## VIT_04s0008g01690 Nitrilase/cyanide hydratase and apolipoprotein N-acyltransferase family protein in Vitis vinifera

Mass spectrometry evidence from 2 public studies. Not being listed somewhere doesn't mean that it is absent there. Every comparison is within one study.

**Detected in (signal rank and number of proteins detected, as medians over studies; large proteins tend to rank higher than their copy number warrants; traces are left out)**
berry mesocarp  rank 610 of 1400 (1 study)
leaf  rank 1200 of 2300 (1 study)
young leaf  rank 1200 of 2400 (1 study)
young leaf (Vitis vinifera with Grapevine red blotch virus)  rank 1200 of 2400 (1 study)
leaf petiole (Vitis vinifera with Grapevine red blotch virus)  rank 1800 of 4000 (1 study)
leaf petiole  rank 2000 of 3900 (1 study)
leaf (Vitis vinifera with Grapevine red blotch virus)  rank 1900 of 3000 (1 study)